Title: YidE/YbjL duplication (Amuc_0856) in Akkermansia muciniphila

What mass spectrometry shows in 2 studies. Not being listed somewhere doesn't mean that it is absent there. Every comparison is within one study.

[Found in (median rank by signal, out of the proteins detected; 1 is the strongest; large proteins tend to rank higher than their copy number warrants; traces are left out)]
• cultured cells: #780 of 1500 (1 study)
• feces (Mus musculus with Bacteroides caecimuris with Akkermansia muciniphila): #2200 of 3900 (1 study)

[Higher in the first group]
• added Akkermansia muciniphila vs Bacteroides caecimuris alone, in control mice [feces of gnotobiotic mice colonized with Bacteroides caecimuris]: quantified only in wild type, +Akkermansia (n=6)
• added Akkermansia muciniphila vs Bacteroides caecimuris alone, in Hsp60-deleted mice [feces of gnotobiotic mice colonized with Bacteroides caecimuris]: quantified only in Hsp60 deletion, +Akkermansia (n=6)